Title: DARS1 – Aspartate--tRNA ligase, cytoplasmic, Equus caballus

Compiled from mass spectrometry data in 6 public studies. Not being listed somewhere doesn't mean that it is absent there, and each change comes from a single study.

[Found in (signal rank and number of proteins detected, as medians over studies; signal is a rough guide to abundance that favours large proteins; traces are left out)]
articular cartilage [no. 280 of 3000 (1 study)]
myofibroblasts [no. 440 of 3200 (1 study)]
left ventricle [no. 410 of 2700 (1 study)]
left atrium [no. 460 of 2800 (2 studies, 330 to 600)]
right atrium [no. 510 of 3000 (1 study)]
superficial digital flexor tendon [no. 830 of 4600 (1 study)]
deep digital flexor tendon [no. 900 of 3900 (1 study)]
common digital extensor tendon [no. 1100 of 3800 (1 study)]
endometrium [no. 1100 of 2000 (1 study)]